## Q39839 Nucleoside diphosphate kinase 1, Glycine max

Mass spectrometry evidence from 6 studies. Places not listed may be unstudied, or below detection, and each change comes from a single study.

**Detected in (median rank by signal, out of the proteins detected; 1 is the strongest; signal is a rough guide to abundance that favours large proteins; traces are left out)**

root | rank 60 of 5500 (1 study)
radicle | rank 78 of 3100 (1 study)
seed | rank 370 of 3500 (1 study)
leaf (Glycine max with Tetranychus urticae) | rank 390 of 840 (1 study)
leaf | rank 450 of 850 (1 study)
alternative protein food | rank 1200 of 4300 (1 study)

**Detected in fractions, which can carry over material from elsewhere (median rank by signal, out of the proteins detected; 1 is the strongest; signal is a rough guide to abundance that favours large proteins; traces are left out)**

root nodule, mitochondria | rank 350 of 2600 (1 study)

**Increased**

50 mM CaCl2 vs water [radicles of germinating soybean seeds]: 1.8× (n=3)